Proteins secreted into conditioned medium by cultured primary mouse cardiac non-myocytes (1 to 199 of 399)

Non-myocyte cells, mostly fibroblasts, were isolated from mouse hearts, grown in culture and transfected with a non-targeting control microRNA mimic. The conditioned medium was desalted, concentrated and deglycosylated, then separated on gels and analysed by mass spectrometry. The list therefore describes what these cells release into their surroundings rather than their internal contents.

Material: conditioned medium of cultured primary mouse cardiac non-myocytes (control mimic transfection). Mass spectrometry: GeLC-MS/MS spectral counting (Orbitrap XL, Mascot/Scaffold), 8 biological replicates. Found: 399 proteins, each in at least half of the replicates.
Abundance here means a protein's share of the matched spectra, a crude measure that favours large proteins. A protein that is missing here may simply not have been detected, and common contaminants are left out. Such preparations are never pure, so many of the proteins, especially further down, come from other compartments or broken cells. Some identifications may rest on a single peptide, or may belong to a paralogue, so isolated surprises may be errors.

| Rank | Gene name | Description | Abundance (ppm) | Found in |
| --- | --- | --- | --- | --- |
| 1 | Col1a1 | Collagen alpha-1(I) chain | 110000 | 8/8 |
| 2 | Col1a2 | Collagen alpha-2(I) chain | 70000 | 8/8 |
| 3 | Fn1 | Fibronectin | 62000 | 8/8 |
| 4 | Col3a1 | Collagen alpha-1(III) chain | 59000 | 8/8 |
| 5 | Fbln2 | Fibulin-2 | 38000 | 8/8 |
| 6 | COL5A2 | Collagen alpha-2(V) chain | 27000 | 8/8 |
| 7 | Serpine1 | Plasminogen activator inhibitor 1 | 25000 | 8/8 |
| 8 | BGN | Biglycan | 21000 | 8/8 |
| 9 | C3 | Complement C3 | 18000 | 8/8 |
| 10 | SPARC | SPARC | 17000 | 8/8 |
| 11 | Hspg2 | Basement membrane-specific heparan sulfate proteoglycan core protein | 16000 | 8/8 |
| 12 | Col4a2 | Collagen alpha-2(IV) chain | 15000 | 8/8 |
| 13 | FSTL1 | Follistatin-related protein 1 | 14000 | 8/8 |
| 14 | Serpinf1 | Pigment epithelium-derived factor | 14000 | 8/8 |
| 15 | VIM | Vimentin | 14000 | 8/8 |
| 16 | Nid1 | Nidogen-1 | 13000 | 8/8 |
| 17 | Lamc1 | Laminin subunit gamma-1 | 11000 | 8/8 |
| 18 | Igfbp7 | Insulin-like growth factor-binding protein 7 | 10000 | 8/8 |
| 19 | COL4A1 | Collagen alpha-1(IV) chain | 10000 | 8/8 |
| 20 | Pcolce | Procollagen C-endopeptidase enhancer 1 | 9900 | 8/8 |
| 21 | Lama4 | Laminin subunit alpha-4 | 9600 | 8/8 |
| 22 | Postn | Periostin | 9400 | 8/8 |
| 23 | Dcn | Decorin | 8700 | 8/8 |
| 24 | Fbn1 | Fibrillin-1 | 8600 | 8/8 |
| 25 | Lamb2 | Laminin subunit beta-2 | 7600 | 8/8 |
| 26 | COL6A1 | Collagen alpha-1(VI) chain | 7200 | 8/8 |
| 27 | GSN | Gelsolin | 6500 | 8/8 |
| 28 | Svep1 | Sushi, von Willebrand factor type A, EGF and pentraxin domain-containing protein 1 | 6400 | 8/8 |
| 29 | Ecm1 | Extracellular matrix protein 1 | 6200 | 8/8 |
| 30 | Col12a1 | Collagen alpha-1(XII) chain | 6100 | 8/8 |
| 31 | LDHA | L-lactate dehydrogenase A chain | 5900 | 8/8 |
| 32 | Col5a1 | Collagen alpha-1(V) chain | 5800 | 8/8 |
| 33 | Ptx3 | Pentraxin-related protein PTX3 | 5600 | 8/8 |
| 34 | Serpina3n | Serine protease inhibitor A3N | 5500 | 8/8 |
| 35 | Tnc | Tenascin | 5200 | 8/8 |
| 36 | FBLN5 | Fibulin-5 | 5200 | 8/8 |
| 37 | Sod3 | Extracellular superoxide dismutase [Cu-Zn] | 5100 | 8/8 |
| 38 | Pdia3 | Protein disulfide-isomerase A3 | 4500 | 8/8 |
| 39 | NUCB1 | Nucleobindin-1 | 4500 | 8/8 |
| 40 | Ctsd | Cathepsin D | 4300 | 8/8 |
| 41 | BMP1 | Bone morphogenetic protein 1 | 4200 | 8/8 |
| 42 | Flna | Filamin-A | 4000 | 8/8 |
| 43 | Serpinh1 | Serpin H1 | 4000 | 8/8 |
| 44 | Mmp2 | 72 kDa type IV collagenase | 3900 | 8/8 |
| 45 | HSPA8 | Heat shock cognate 71 kDa protein | 3900 | 8/8 |
| 46 | Ctgf | Connective tissue growth factor | 3800 | 8/8 |
| 47 | Qsox1 | Sulfhydryl oxidase 1 | 3500 | 8/8 |
| 48 | Mmp3 | Stromelysin-1 | 3400 | 8/8 |
| 49 | Lamb1 | Laminin subunit beta-1 | 3400 | 8/8 |
| 50 | Lgals3bp | Galectin-3-binding protein | 3200 | 8/8 |
| 51 | TUBA1A/TUBA1B | Tubulin alpha-1A chain | 3200 | 8/8 |
| 52 | Efemp2 | EGF-containing fibulin-like extracellular matrix protein 2 | 3200 | 8/8 |
| 53 | Arhgdia | Rho GDP-dissociation inhibitor 1 | 3100 | 8/8 |
| 54 | Timp1 | Metalloproteinase inhibitor 1 | 3100 | 8/8 |
| 55 | Lox | Protein-lysine 6-oxidase | 3000 | 8/8 |
| 56 | CST3 | Cystatin-C | 3000 | 8/8 |
| 57 | Tcn2 | Transcobalamin-2 | 3000 | 8/8 |
| 58 | ACTN1 | Alpha-actinin-1 | 2800 | 8/8 |
| 59 | Ywhaz | 14-3-3 protein zeta/delta | 2800 | 8/8 |
| 60 | P4hb | Protein disulfide-isomerase | 2700 | 8/8 |
| 61 | Pxdn | Peroxidasin homolog | 2600 | 8/8 |
| 62 | Csf1 | Macrophage colony-stimulating factor 1 | 2600 | 8/8 |
| 63 | Fbln1 | Fibulin-1 | 2500 | 8/8 |
| 64 | PRDX1 | Peroxiredoxin-1 | 2500 | 8/8 |
| 65 | Aebp1 | Adipocyte enhancer-binding protein 1 | 2500 | 8/8 |
| 66 | TIMP2 | Metalloproteinase inhibitor 2 | 2500 | 8/8 |
| 67 | Fmod | Fibromodulin | 2400 | 8/8 |
| 68 | EEF1A1 | Elongation factor 1-alpha 1 | 2400 | 8/8 |
| 69 | THBS1 | Thrombospondin-1 | 2300 | 8/8 |
| 70 | Pkm | Pyruvate kinase PKM | 2300 | 8/8 |
| 71 | Dpt | Dermatopontin | 2300 | 8/8 |
| 72 | Serping1 | Plasma protease C1 inhibitor | 2300 | 8/8 |
| 73 | Col6a2 | Collagen alpha-2(VI) chain | 2200 | 8/8 |
| 74 | Ctsb | Cathepsin B | 2200 | 8/8 |
| 75 | GAPDH | Glyceraldehyde-3-phosphate dehydrogenase | 2200 | 7/8 |
| 76 | Msn/Rdx | Moesin | 2200 | 8/8 |
| 77 | Lama2 | Laminin subunit alpha-2 | 2100 | 8/8 |
| 78 | Lum | Lumican | 2100 | 8/8 |
| 79 | Ppib | Peptidyl-prolyl cis-trans isomerase B | 2100 | 8/8 |
| 80 | Mdh2 | Malate dehydrogenase, mitochondrial | 2100 | 8/8 |
| 81 | Ppic | Peptidyl-prolyl cis-trans isomerase C | 2000 | 8/8 |
| 82 | Ccdc80 | Coiled-coil domain-containing protein 80 | 1900 | 7/8 |
| 83 | Efemp1 | EGF-containing fibulin-like extracellular matrix protein 1 | 1900 | 6/8 |
| 84 | Eno1 | Alpha-enolase | 1800 | 8/8 |
| 85 | Loxl2 | Lysyl oxidase homolog 2 | 1800 | 8/8 |
| 86 | Actn4 | Alpha-actinin-4 | 1800 | 8/8 |
| 87 | RPSA | Small ribosomal subunit protein uS2 | 1700 | 8/8 |
| 88 | Cpe | Carboxypeptidase E | 1700 | 8/8 |
| 89 | TAGLN | Transgelin | 1700 | 8/8 |
| 90 | Aldoa | Fructose-bisphosphate aldolase A | 1700 | 8/8 |
| 91 | YWHAE | 14-3-3 protein epsilon | 1600 | 8/8 |
| 92 | Cp | Ceruloplasmin | 1600 | 8/8 |
| 93 | Vcam1 | Vascular cell adhesion protein 1 | 1600 | 8/8 |
| 94 | Hsp90ab1 | Heat shock protein HSP 90-beta | 1600 | 7/8 |
| 95 | PPIA | Peptidyl-prolyl cis-trans isomerase A | 1500 | 7/8 |
| 96 | Srpx2 | Sushi repeat-containing protein SRPX2 | 1500 | 8/8 |
| 97 | Col11a1 | Collagen alpha-1(XI) chain | 1500 | 8/8 |
| 98 | Olfml3 | Olfactomedin-like protein 3 | 1500 | 8/8 |
| 99 | Ctsl | Procathepsin L | 1500 | 8/8 |
| 100 | UBA52 | Ubiquitin-ribosomal protein eL40 fusion protein | 1400 | 7/8 |
| 101 | Plod3 | Multifunctional procollagen lysine hydroxylase and glycosyltransferase LH3 | 1400 | 8/8 |
| 102 | Pfn1 | Profilin-1 | 1400 | 7/8 |
| 103 | AKR1A1 | Aldo-keto reductase family 1 member A1 | 1400 | 8/8 |
| 104 | Serpine2 | Glia-derived nexin | 1400 | 8/8 |
| 105 | Oaf | Out at first protein homolog | 1400 | 8/8 |
| 106 | TUBB5 | Tubulin beta-5 chain | 1300 | 5/8 |
| 107 | TPM1 | Tropomyosin alpha-1 chain | 1300 | 8/8 |
| 108 | Nid2 | Nidogen-2 | 1300 | 6/8 |
| 109 | Prelp | Prolargin | 1300 | 8/8 |
| 110 | YWHAG | 14-3-3 protein gamma | 1300 | 8/8 |
| 111 | Nme1/Nme2 | Nucleoside diphosphate kinase A | 1300 | 7/8 |
| 112 | Tagln2 | Transgelin-2 | 1300 | 8/8 |
| 113 | Tpm4 | Tropomyosin alpha-4 chain | 1300 | 6/8 |
| 114 | Cpq | Carboxypeptidase Q | 1300 | 8/8 |
| 115 | VCL | Vinculin | 1200 | 7/8 |
| 116 | Got2 | Aspartate aminotransferase, mitochondrial | 1200 | 8/8 |
| 117 | Prdx6 | Peroxiredoxin-6 | 1200 | 7/8 |
| 118 | VCP | Transitional endoplasmic reticulum ATPase | 1200 | 7/8 |
| 119 | IGFBP4 | Insulin-like growth factor-binding protein 4 | 1200 | 8/8 |
| 120 | ANXA2 | Annexin A2 | 1200 | 7/8 |
| 121 | EZR/MSN | Ezrin | 1200 | 7/8 |
| 122 | Igfbp2 | Insulin-like growth factor-binding protein 2 | 1200 | 8/8 |
| 123 | PLOD2 | Procollagen-lysine,2-oxoglutarate 5-dioxygenase 2 | 1200 | 8/8 |
| 124 | TUBB2A/TUBB3 | Tubulin beta-2A chain | 1200 | 7/8 |
| 125 | Pnp | Purine nucleoside phosphorylase | 1200 | 8/8 |
| 126 | TXNDC5 | Thioredoxin domain-containing protein 5 | 1100 | 8/8 |
| 127 | Sod1 | Superoxide dismutase [Cu-Zn] | 1100 | 8/8 |
| 128 | C4b | Complement C4-B | 1100 | 8/8 |
| 129 | Pdia6 | Protein disulfide-isomerase A6 | 1100 | 8/8 |
| 130 | P81947 | Tubulin alpha-1B chain | 1100 | 5/8 |
| 131 | Gdi2 | Rab GDP dissociation inhibitor beta | 1100 | 8/8 |
| 132 | Flnb | Filamin-B | 1100 | 8/8 |
| 133 | Lyz2 | Lysozyme C-2 | 1100 | 7/8 |
| 134 | Nme2 | Nucleoside diphosphate kinase B | 1100 | 6/8 |
| 135 | HSP90B1 | Endoplasmin | 1000 | 8/8 |
| 136 | Nucb2 | Nucleobindin-2 | 1000 | 8/8 |
| 137 | Lgals1 | Galectin-1 | 1000 | 7/8 |
| 138 | Grn | Progranulin | 1000 | 8/8 |
| 139 | EEF2/EFTUD2 | Elongation factor 2 | 1000 | 7/8 |
| 140 | Gpi | Glucose-6-phosphate isomerase | 990 | 8/8 |
| 141 | HSP90AA1 | Heat shock protein HSP 90-alpha | 980 | 8/8 |
| 142 | CALU | Calumenin | 940 | 7/8 |
| 143 | Adamts5 | A disintegrin and metalloproteinase with thrombospondin motifs 5 | 930 | 6/8 |
| 144 | ACTBL2 | Beta-actin-like protein 2 | 900 | 8/8 |
| 145 | Got1 | Aspartate aminotransferase, cytoplasmic | 830 | 8/8 |
| 146 | ARPC4 | Actin-related protein 2/3 complex subunit 4 | 820 | 8/8 |
| 147 | C1s1 | Complement C1s-1 subcomponent | 810 | 8/8 |
| 148 | Prdx4 | Peroxiredoxin-4 | 810 | 8/8 |
| 149 | YWHAH | 14-3-3 protein eta | 800 | 7/8 |
| 150 | Dnpep | Aspartyl aminopeptidase | 790 | 8/8 |
| 151 | PGAM1/PGAM2 | Phosphoglycerate mutase 1 | 790 | 8/8 |
| 152 | Cycs | Cytochrome c, somatic | 780 | 7/8 |
| 153 | EIF4A1/EIF4A2 | Eukaryotic initiation factor 4A-I | 770 | 8/8 |
| 154 | Pebp1 | Phosphatidylethanolamine-binding protein 1 | 760 | 7/8 |
| 155 | Islr | Immunoglobulin superfamily containing leucine-rich repeat protein | 750 | 6/8 |
| 156 | CTHRC1 | Collagen triple helix repeat-containing protein 1 | 740 | 8/8 |
| 157 | C1ra | Complement C1r-A subcomponent | 740 | 7/8 |
| 158 | Cfh | Complement factor H | 740 | 7/8 |
| 159 | PRDX5 | Peroxiredoxin-5, mitochondrial | 730 | 8/8 |
| 160 | B2m | Beta-2-microglobulin | 730 | 7/8 |
| 161 | TALDO1 | Transaldolase | 730 | 8/8 |
| 162 | ACTA2/ACTB | Actin, aortic smooth muscle | 720 | 6/8 |
| 163 | Dag1 | Dystroglycan 1 | 720 | 8/8 |
| 164 | CTSZ | Cathepsin Z | 690 | 8/8 |
| 165 | Prdx2 | Peroxiredoxin-2 | 690 | 8/8 |
| 166 | Emilin1 | EMILIN-1 | 680 | 8/8 |
| 167 | FKBP1A | Peptidyl-prolyl cis-trans isomerase FKBP1A | 670 | 7/8 |
| 168 | INHBA | Inhibin beta A chain | 670 | 7/8 |
| 169 | Capg | Macrophage-capping protein | 660 | 8/8 |
| 170 | PSMA7 | Proteasome subunit alpha type-7 | 660 | 5/8 |
| 171 | K1199_MOUSE | Protein KIAA1199 homolog | 650 | 8/8 |
| 172 | PLOD1 | Procollagen-lysine,2-oxoglutarate 5-dioxygenase 1 | 650 | 8/8 |
| 173 | Crlf1 | Cytokine receptor-like factor 1 | 630 | 7/8 |
| 174 | Gstm2 | Glutathione S-transferase Mu 2 | 630 | 6/8 |
| 175 | TPI1 | Triosephosphate isomerase | 620 | 8/8 |
| 176 | PGK1 | Phosphoglycerate kinase 1 | 620 | 7/8 |
| 177 | ATP5F1B | ATP synthase F(1) complex subunit beta, mitochondrial | 610 | 7/8 |
| 178 | SH3BGRL | Adapter SH3BGRL | 610 | 7/8 |
| 179 | PSMA6 | Proteasome subunit alpha type-6 | 610 | 8/8 |
| 180 | CALR | Calreticulin | 590 | 8/8 |
| 181 | Apoe | Apolipoprotein E | 590 | 7/8 |
| 182 | Spon2 | Spondin-2 | 590 | 7/8 |
| 183 | MYL6 | Myosin light polypeptide 6 | 580 | 6/8 |
| 184 | Pgd | 6-phosphogluconate dehydrogenase, decarboxylating | 570 | 7/8 |
| 185 | Cyr61 | Protein CYR61 | 560 | 5/8 |
| 186 | Eef1g | Elongation factor 1-gamma | 560 | 7/8 |
| 187 | AK2 | Adenylate kinase 2, mitochondrial | 550 | 8/8 |
| 188 | PTK7 | Inactive tyrosine-protein kinase 7 | 550 | 7/8 |
| 189 | Fam198b | Protein FAM198B | 540 | 7/8 |
| 190 | Col15a1 | Collagen alpha-1(XV) chain | 540 | 8/8 |
| 191 | Rnase4 | Ribonuclease 4 | 530 | 7/8 |
| 192 | RPL12 | Large ribosomal subunit protein uL11 | 520 | 8/8 |
| 193 | VEGFD | Vascular endothelial growth factor D | 520 | 7/8 |
| 194 | Ccl2 | C-C motif chemokine 2 | 520 | 7/8 |
| 195 | LMNA | Prelamin-A/C | 510 | 7/8 |
| 196 | CFL1/CFL2 | Cofilin-1 | 510 | 7/8 |
| 197 | Psph | Phosphoserine phosphatase | 510 | 6/8 |
| 198 | Pgls | 6-phosphogluconolactonase | 510 | 8/8 |
| 199 | CDH2 | Cadherin-2 | 510 | 7/8 |

Fibrillar collagens I, III and V and fibronectin lead the list, followed by basement-membrane components (collagen IV, laminins, nidogen-1, perlecan) and matricellular proteins such as SPARC, periostin and connective tissue growth factor, as expected from cardiac fibroblasts laying down matrix. Cytoplasmic proteins such as vimentin, lactate dehydrogenase A and GAPDH also appear, most likely released from damaged or dying cells. Primary non-myocyte preparations are mixed, so endothelial and other cells may contribute some of the secreted proteins.